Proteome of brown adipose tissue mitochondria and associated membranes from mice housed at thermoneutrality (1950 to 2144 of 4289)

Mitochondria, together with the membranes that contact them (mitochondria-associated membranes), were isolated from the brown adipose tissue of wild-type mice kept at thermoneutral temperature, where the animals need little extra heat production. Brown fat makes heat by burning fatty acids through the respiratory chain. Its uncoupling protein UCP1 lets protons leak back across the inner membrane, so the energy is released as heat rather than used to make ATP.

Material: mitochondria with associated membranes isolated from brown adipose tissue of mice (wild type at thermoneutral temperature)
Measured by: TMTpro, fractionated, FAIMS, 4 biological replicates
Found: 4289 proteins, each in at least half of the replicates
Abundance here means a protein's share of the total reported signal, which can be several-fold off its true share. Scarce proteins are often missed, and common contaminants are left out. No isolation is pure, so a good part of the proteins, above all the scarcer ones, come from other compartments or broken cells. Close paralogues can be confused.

Bnip3 (BCL2/adenovirus E1B 19 kDa protein-interacting protein 3): 80 ppm, known location: mitochondrion; Stam (Signal transducing adapter molecule 1): 80 ppm, known location: cytoplasm and early endosome membrane; P33monox (Putative monooxygenase p33MONOX): 80 ppm, known location: cytoplasm; Sart1 (U4/U6.U5 tri-snRNP-associated protein 1): 80 ppm, known location: nucleus; Adar (Double-stranded RNA-specific adenosine deaminase): 79 ppm, known location: cytoplasm and nucleus; Plin2 (Perilipin-2): 79 ppm, known location: membrane and lipid droplet; Nudt6 (Nucleoside diphosphate-linked moiety X motif 6): 79 ppm, known location: cytoplasm and nucleus; Lipt2 (Octanoyl-[acyl-carrier-protein]:protein N-octanoyltransferase LIPT2, mitochondrial): 79 ppm, known location: mitochondrion; Cxadr (Coxsackievirus and adenovirus receptor homolog): 79 ppm, known location: cell membrane and basolateral cell membrane; Q8BN57 (Protein C3orf33 homolog): 79 ppm, known location: membrane; Hexa (Beta-hexosaminidase subunit alpha): 79 ppm, known location: lysosome; Stx17 (Syntaxin-17): 79 ppm, known location: endoplasmic reticulum and smooth endoplasmic reticulum membrane; Lamp2 (Lysosome-associated membrane glycoprotein 2): 79 ppm, known location: lysosome and endosome membrane; Rps23 (Small ribosomal subunit protein uS12): 79 ppm, known location: cytoplasm and cytosol; Fn3k (Fructosamine-3-kinase): 79 ppm; Atp9a (Probable phospholipid-transporting ATPase IIA): 79 ppm, known location: early endosome membrane and recycling endosome membrane; Preb (Guanine nucleotide-exchange factor SEC12): 79 ppm, known location: endoplasmic reticulum and nucleus; Virma (Protein virilizer homolog): 79 ppm, known location: nucleus and nucleoplasm; Nat10 (RNA cytidine acetyltransferase): 78 ppm, known location: nucleus and nucleolus; Adprs (ADP-ribosylhydrolase ARH3): 78 ppm, known location: nucleus and cytoplasm; Ddo (D-aspartate oxidase): 78 ppm, known location: peroxisome and cytoplasm; Ergic1 (Endoplasmic reticulum-Golgi intermediate compartment protein 1): 78 ppm, known location: endoplasmic reticulum and Golgi; Dnaja4 (DnaJ homolog subfamily A member 4): 78 ppm, known location: membrane; Ranbp17 (Ran-binding protein 17): 78 ppm, known location: cytoplasm and nucleus; Uqcc5 (Ubiquinol-cytochrome c reductase complex assembly factor 5): 78 ppm, known location: mitochondrion.
Man2b1 (Lysosomal alpha-mannosidase): 78 ppm, known location: lysosome; Sec23ip (Isoform of Q6NZC7, SEC23-interacting protein): 78 ppm; Vps26a (Vacuolar protein sorting-associated protein 26A): 78 ppm, known location: cytoplasm and endosome membrane; Ube2v1 (Ubiquitin-conjugating enzyme E2 variant 1): 78 ppm, known location: nucleus; Cdc42bpa (Serine/threonine-protein kinase MRCK alpha): 78 ppm, known location: cytoplasm and cell projection; Vti1b (Isoform of O88384, Vesicle transport through interaction with t-SNAREs 1B homolog): 78 ppm; Lrrc47 (Leucine-rich repeat-containing protein 47): 78 ppm; Sorbs2 (Sorbin and SH3 domain-containing protein 2): 78 ppm, known location: cytoplasm and perinuclear region; Lrba (Lipopolysaccharide-responsive and beige-like anchor protein): 78 ppm, known location: cell membrane and endoplasmic reticulum; Txndc12 (Thioredoxin domain-containing protein 12): 78 ppm, known location: endoplasmic reticulum; Acat2 (Acetyl-CoA acetyltransferase, cytosolic): 77 ppm, known location: cytoplasm and cytosol; Galc (Galactocerebrosidase): 77 ppm, known location: lysosome; Mpp7 (MAGUK p55 subfamily member 7): 77 ppm, known location: membrane and lateral cell membrane; Nfib (Nuclear factor 1 B-type): 77 ppm, known location: nucleus; Cyrib (CYFIP-related Rac1 interactor B): 77 ppm, known location: membrane and mitochondrion; Vps33a (Vacuolar protein sorting-associated protein 33A): 77 ppm, known location: cytoplasmic vesicle and late endosome membrane; Nt5m (5'(3')-deoxyribonucleotidase, mitochondrial): 77 ppm, known location: mitochondrion; Nt5dc3 (5'-nucleotidase domain-containing protein 3): 76 ppm; Gpc4 (Glypican-4): 76 ppm, known location: cell membrane and secreted; Pspc1 (Paraspeckle component 1): 76 ppm, known location: nucleus and nucleolus; Slmap (Sarcolemmal membrane-associated protein): 76 ppm, known location: cell membrane and sarcolemma; Q9CRC3 (UPF0235 protein C15orf40 homolog): 76 ppm; Ppm1g (Protein phosphatase 1G): 76 ppm, known location: nucleus and membrane; Gps1 (COP9 signalosome complex subunit 1): 76 ppm, known location: cytoplasm and nucleus; Mtarc1 (Mitochondrial amidoxime-reducing component 1): 76 ppm, known location: mitochondrion and membrane.
Oplah (5-oxoprolinase): 76 ppm, known location: cytoplasm and cytosol; Postn (Periostin): 76 ppm, known location: Golgi and secreted; Zc3h15 (Zinc finger CCCH domain-containing protein 15): 76 ppm, known location: cytoplasm and nucleus; Ipo7 (Importin-7): 76 ppm, known location: cytoplasm and nucleus; Abcf2 (ATP-binding cassette sub-family F member 2): 76 ppm; Pon1 (Serum paraoxonase/arylesterase 1): 76 ppm, known location: secreted and extracellular space; Glrx3 (Glutaredoxin-3): 75 ppm, known location: cytoplasm and cytosol; Tjap1 (Tight junction-associated protein 1): 75 ppm, known location: Golgi and cell junction; Ttc19 (Tetratricopeptide repeat protein 19, mitochondrial): 75 ppm, known location: mitochondrion; Gtpbp10 (GTP-binding protein 10): 75 ppm, known location: nucleus and nucleolus; Pnp (Purine nucleoside phosphorylase): 75 ppm, known location: cytoplasm; Hdac2 (Histone deacetylase 2): 75 ppm, known location: nucleus and cytoplasm; Lyrm2 (LYR motif-containing protein 2): 75 ppm, known location: mitochondrion; Immp2l (Mitochondrial inner membrane protease subunit 2): 75 ppm, known location: mitochondrion; Rps27l (Small ribosomal subunit protein eS27-like): 75 ppm; Srsf2 (Serine/arginine-rich splicing factor 2): 75 ppm, known location: nucleus and nucleoplasm; Trip11 (Thyroid hormone receptor interactor 11): 75 ppm; Bgn (Biglycan): 75 ppm, known location: secreted and extracellular space; Ppp1cb (Serine/threonine-protein phosphatase PP1-beta catalytic subunit): 75 ppm, known location: cytoplasm and nucleus; Specc1l (Cytospin-A): 74 ppm, known location: cytoplasm and cytoskeleton; Rpl22 (Large ribosomal subunit protein eL22): 74 ppm, known location: cytoplasm; Atp5mf (ATP synthase F(0) complex subunit f, mitochondrial): 74 ppm, known location: mitochondrion; Smpdl3a (Cyclic GMP-AMP phosphodiesterase SMPDL3A): 74 ppm, known location: secreted; Slc25a24 (Mitochondrial adenyl nucleotide antiporter SLC25A24): 74 ppm, known location: mitochondrion; Slc25a26 (Mitochondrial S-adenosylmethionine carrier protein): 74 ppm, known location: mitochondrion.
Tatdn1 (Deoxyribonuclease TATDN1): 74 ppm, known location: nucleus; Hsdl1 (Inactive hydroxysteroid dehydrogenase-like protein 1): 74 ppm, known location: mitochondrion; Sar1a (Isoform of P36536, GTP-binding protein SAR1a): 74 ppm; Hagh (Hydroxyacylglutathione hydrolase, mitochondrial): 74 ppm, known location: mitochondrion and cytoplasm; Uba2 (SUMO-activating enzyme subunit 2): 74 ppm, known location: cytoplasm and nucleus; Stat5a (Signal transducer and activator of transcription 5A): 74 ppm, known location: cytoplasm and nucleus; Mterf3 (Transcription termination factor 3, mitochondrial): 74 ppm, known location: mitochondrion; Cd99l2 (CD99 antigen-like protein 2): 74 ppm, known location: cell membrane and cell junction; Serpina3k (Isoform of P07759, Serine protease inhibitor A3K): 74 ppm; Pebp1 (Phosphatidylethanolamine-binding protein 1): 74 ppm, known location: cytoplasm; Ociad2 (OCIA domain-containing protein 2): 74 ppm, known location: endosome and mitochondrion; Chmp6 (Charged multivesicular body protein 6): 73 ppm, known location: endomembrane system and endosome membrane; Stxbp2 (Syntaxin-binding protein 2): 73 ppm; Lactb2 (Endoribonuclease LACTB2): 73 ppm, known location: mitochondrion; B2m (Beta-2-microglobulin): 73 ppm, known location: secreted; Tapbp (Tapasin): 73 ppm, known location: endoplasmic reticulum; Polr2b (DNA-directed RNA polymerase II subunit RPB2): 73 ppm, known location: nucleus; Ccar1 (Cell division cycle and apoptosis regulator protein 1): 73 ppm, known location: cytoplasm and perinuclear region; Btf3 (Transcription factor BTF3): 73 ppm, known location: cytoplasm and nucleus; Ndufaf6 (NADH dehydrogenase (ubiquinone) complex I, assembly factor 6): 73 ppm, known location: mitochondrion; Gigyf2 (GRB10-interacting GYF protein 2): 73 ppm; Plxna1 (Plexin-A1): 73 ppm, known location: cell membrane; Plgrkt (Plasminogen receptor (KT)): 73 ppm, known location: cell membrane; Usp9x (Ubiquitin carboxyl-terminal hydrolase 9X): 73 ppm, known location: cytoplasm and cytosol; Pkn1 (Serine/threonine-protein kinase N1): 73 ppm, known location: cytoplasm and nucleus.
Ptges3 (Prostaglandin E synthase 3): 73 ppm, known location: cytoplasm; Tmem38b (Trimeric intracellular cation channel type B): 73 ppm, known location: endoplasmic reticulum; Aldh1b1 (Aldehyde dehydrogenase X, mitochondrial): 73 ppm, known location: mitochondrion; Sgce (Epsilon-sarcoglycan): 73 ppm, known location: cell membrane and sarcolemma; Lclat1 (Lysocardiolipin acyltransferase 1): 73 ppm, known location: endoplasmic reticulum; Plcb4 (1-phosphatidylinositol 4,5-bisphosphate phosphodiesterase): 73 ppm; Nqo1 (NAD(P)H dehydrogenase [quinone] 1): 73 ppm, known location: cytoplasm and cytosol; Ak1 (Adenylate kinase isoenzyme 1): 73 ppm, known location: cytoplasm; U2af2 (Splicing factor U2AF 65 kDa subunit): 72 ppm, known location: nucleus; Eef1b (Elongation factor 1-beta): 72 ppm; Crip2 (Cysteine-rich protein 2): 72 ppm; Atl1 (Atlastin-1): 72 ppm, known location: endoplasmic reticulum and Golgi; Farsb (Phenylalanine--tRNA ligase beta subunit): 72 ppm, known location: cytoplasm; Rab24 (Ras-related protein Rab-24): 72 ppm, known location: cytoplasm and cytosol; Mydgf (Myeloid-derived growth factor): 72 ppm, known location: secreted and endoplasmic reticulum; Ppid (Peptidyl-prolyl cis-trans isomerase D): 72 ppm, known location: cytoplasm and nucleus; Entpd5 (Ectonucleoside triphosphate diphosphohydrolase 5): 72 ppm, known location: endoplasmic reticulum and secreted; Arf6 (ADP-ribosylation factor 6): 72 ppm, known location: cytoplasm and cytosol; Gpihbp1 (Glycosylphosphatidylinositol-anchored high density lipoprotein-binding protein 1): 72 ppm, known location: apical cell membrane and basolateral cell membrane; Lmf1 (Lipase maturation factor 1): 72 ppm, known location: endoplasmic reticulum; Myl6b (Myosin light chain 6B): 72 ppm; Abcb6 (ATP-binding cassette sub-family B member 6): 72 ppm, known location: cell membrane and mitochondrion; Ap2s1 (AP-2 complex subunit sigma): 72 ppm, known location: cell membrane and membrane; Luc7l3 (Luc7-like protein 3): 72 ppm, known location: nucleus; Dnajc30 (DnaJ homolog subfamily C member 30, mitochondrial): 72 ppm, known location: mitochondrion.
Ssr3 (Translocon-associated protein subunit gamma): 72 ppm, known location: endoplasmic reticulum; Scrib (Protein scribble homolog): 72 ppm, known location: cell membrane and cell junction; Rad21 (Double-strand-break repair protein rad21 homolog): 72 ppm, known location: nucleus and chromosome; Hddc2 (5'-deoxynucleotidase HDDC2): 72 ppm; Fkbp3 (Peptidyl-prolyl cis-trans isomerase FKBP3): 72 ppm, known location: nucleus; Rheb (GTP-binding protein Rheb): 72 ppm, known location: endomembrane system and lysosome; Actr1a (Alpha-centractin): 72 ppm, known location: cytoplasm and cytoskeleton; Pfas (Phosphoribosylformylglycinamidine synthase): 71 ppm, known location: cytoplasm; Idi1 (Isoform of P58044, Isopentenyl-diphosphate Delta-isomerase): 71 ppm; Brix1 (Ribosome biogenesis protein BRX1 homolog): 71 ppm, known location: nucleus and nucleolus; Lars1 (Leucine--tRNA ligase, cytoplasmic): 71 ppm, known location: cytoplasm; Prps1 (Ribose-phosphate pyrophosphokinase 1): 71 ppm; Naglu (Alpha-N-acetylglucosaminidase): 71 ppm; Tpp2 (Tripeptidyl-peptidase 2): 71 ppm, known location: cytoplasm and nucleus; Chmp3 (Charged multivesicular body protein 3): 71 ppm, known location: cytoplasm and cytosol; Pald1 (Paladin): 71 ppm, known location: cytoplasm and cytosol; Pde3b (cGMP-inhibited 3',5'-cyclic phosphodiesterase 3B): 71 ppm, known location: membrane; Akap9 (A-kinase anchor protein 9): 71 ppm, known location: Golgi and cytoplasm; Hint1 (Adenosine 5'-monophosphoramidase HINT1): 71 ppm, known location: cytoplasm and nucleus; Mrpl14 (Large ribosomal subunit protein uL14m): 71 ppm, known location: mitochondrion; Eno3 (Beta-enolase): 71 ppm, known location: cytoplasm; Apoc1 (Apolipoprotein C-I): 71 ppm, known location: secreted; Efhd2 (EF-hand domain-containing protein D2): 71 ppm, known location: membrane raft; Rraga (Ras-related GTP-binding protein A): 71 ppm, known location: cytoplasm and nucleus; Xpo7 (Exportin-7): 71 ppm, known location: cytoplasm and nucleus.
Ppp2r1b (Serine/threonine-protein phosphatase 2A 65 kDa regulatory subunit A beta isoform): 71 ppm; Trappc3 (Trafficking protein particle complex subunit 3): 71 ppm, known location: Golgi and endoplasmic reticulum; Cops2 (COP9 signalosome complex subunit 2): 71 ppm, known location: cytoplasm and nucleus; Tars3 (Threonine--tRNA ligase 2, cytoplasmic): 71 ppm, known location: cytoplasm and nucleus; Niban2 (Protein Niban 2): 71 ppm, known location: cytoplasm and cytosol; Immp1l (Mitochondrial inner membrane protease subunit 1): 70 ppm, known location: mitochondrion; Dcxr (L-xylulose reductase): 70 ppm, known location: membrane and apical cell membrane; Nap1l1 (Nucleosome assembly protein 1-like 1): 70 ppm, known location: nucleus and cytoplasm; Nptn (Neuroplastin): 70 ppm, known location: cell membrane and postsynaptic density; Sel1l (Protein sel-1 homolog 1): 70 ppm, known location: endoplasmic reticulum; Gpat4 (Glycerol-3-phosphate acyltransferase 4): 70 ppm, known location: endoplasmic reticulum; Ppih (Peptidyl-prolyl cis-trans isomerase H): 70 ppm, known location: nucleus and cytoplasm; Mia2 (Melanoma inhibitory activity protein 2): 70 ppm, known location: endoplasmic reticulum; Pdcd10 (Programmed cell death protein 10): 70 ppm, known location: cytoplasm and Golgi; Tbca (Tubulin-specific chaperone A): 70 ppm, known location: cytoplasm and cytoskeleton; Gar1 (H/ACA ribonucleoprotein complex subunit 1): 70 ppm, known location: nucleus and nucleolus; Mrps24 (Small ribosomal subunit protein uS3m): 70 ppm, known location: mitochondrion; Gtf2f2 (General transcription factor IIF subunit 2): 70 ppm, known location: nucleus; Gmppb (Mannose-1-phosphate guanylyltransferase catalytic subunit beta): 70 ppm, known location: cytoplasm; Sf3a3 (Splicing factor 3A subunit 3): 70 ppm, known location: nucleus; Adipoq (Adiponectin): 70 ppm, known location: secreted; Arpc3 (Actin-related protein 2/3 complex subunit 3): 70 ppm, known location: cytoplasm and cytoskeleton; Cbx3 (Chromobox protein homolog 3): 70 ppm, known location: nucleus; Nes (Nestin): 69 ppm; Rap1gds1 (Rap1 GTPase-GDP dissociation stimulator 1): 69 ppm, known location: cytoplasm and cytosol.
Vamp7 (Vesicle-associated membrane protein 7): 69 ppm, known location: cytoplasmic vesicle and secretory vesicle membrane; Nid2 (Nidogen-2): 69 ppm, known location: secreted and extracellular space; Kntc1 (Kinetochore-associated protein 1): 69 ppm, known location: cytoplasm and nucleus; Sfxn2 (Sideroflexin-2): 69 ppm, known location: mitochondrion; Psmb5 (Proteasome subunit beta type-5): 69 ppm, known location: cytoplasm and nucleus; Clint1 (Isoform of Q99KN9, Clathrin interactor 1): 69 ppm; Epb41l3 (Band 4.1-like protein 3): 69 ppm, known location: cytoplasm and cytoskeleton; Mrps18c (Small ribosomal subunit protein bS18m): 69 ppm, known location: mitochondrion; Cnot1 (CCR4-NOT transcription complex subunit 1): 69 ppm, known location: cytoplasm and p-body; Mtpn (Myotrophin): 69 ppm, known location: cytoplasm and nucleus; Scyl2 (SCY1-like protein 2): 69 ppm, known location: cytoplasmic vesicle and clathrin-coated vesicle; Eppk1 (Epiplakin): 69 ppm, known location: cytoplasm and cytoskeleton; Slc35a4 (Isoform of Q9D321, Probable UDP-sugar transporter protein SLC35A4): 69 ppm; Rnaset2b (Ribonuclease T2-B): 69 ppm, known location: secreted and lysosome; Raly (RNA-binding protein Raly): 68 ppm, known location: nucleus; Arid1a (AT-rich interactive domain-containing protein 1A): 68 ppm, known location: nucleus; Map2k3 (Dual specificity mitogen-activated protein kinase kinase 3): 68 ppm; Mrpl21 (Large ribosomal subunit protein bL21m): 68 ppm, known location: mitochondrion; Chmp1a (Charged multivesicular body protein 1a): 68 ppm, known location: cytoplasm and endosome membrane; Pex5 (Peroxisomal targeting signal 1 receptor): 68 ppm, known location: cytoplasm and cytosol.